# CELE_D2030.7 C2H2-type domain-containing protein in Caenorhabditis elegans

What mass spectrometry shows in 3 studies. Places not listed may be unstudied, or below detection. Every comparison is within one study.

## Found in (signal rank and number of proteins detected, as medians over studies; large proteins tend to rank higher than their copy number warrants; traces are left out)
- gonad [rank 1600 of 2500 (1 study)]
- young adult [rank 2600 of 5200 (2 studies, 2300 to 2900)]

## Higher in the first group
- 1-day-old adult Caenorhabditis elegans wild-type worms | cisplatin (300 ug/ml, 6 h) vs untreated | 1.5-fold (n=4)

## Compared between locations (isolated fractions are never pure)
- Caenorhabditis elegans | gonad vs intestine, tissue pooled from five worms | quantified only in gonad, 5 worms (n=4)